**Brix domain-containing protein (PPAN), Bos taurus**

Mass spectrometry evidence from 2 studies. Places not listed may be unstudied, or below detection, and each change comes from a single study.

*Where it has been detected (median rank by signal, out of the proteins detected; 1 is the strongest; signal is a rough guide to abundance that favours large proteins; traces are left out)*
MDBK cells [no. 1300 of 3100 (1 study)]
MDBK cells (Bos taurus with Caprine alphaherpesvirus 1) [no. 1300 of 3100 (1 study)]
myoblasts [no. 2200 of 4800 (1 study)]

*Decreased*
conventional differentiation medium vs undifferentiated myoblasts in myoblast medium — primary bovine myoblast lines derived from skeletal muscle and expanded in culture — 1.8× (n=2)